Pseudomonas aeruginosa PA14_49930, S1 motif domain-containing protein [A0A0H2Z7Y8]

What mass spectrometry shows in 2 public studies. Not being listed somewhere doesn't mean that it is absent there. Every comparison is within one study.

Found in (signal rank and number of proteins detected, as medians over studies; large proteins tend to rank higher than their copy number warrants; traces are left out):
cultured cells | no. 3100 of 4400 (1 study)

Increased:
nutrient-replete growth vs 48 h nitrogen starvation [Pseudomonas aeruginosa UCBPP-PA14 cells in MOPS minimal medium]: 3.4-fold (n=4)

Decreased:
6 h vs 1 h of growth [Pseudomonas aeruginosa PA14 liquid cultures]: 1.6-fold (n=4)
10 h vs 1 h of growth [Pseudomonas aeruginosa PA14 liquid cultures]: 1.8-fold (n=4)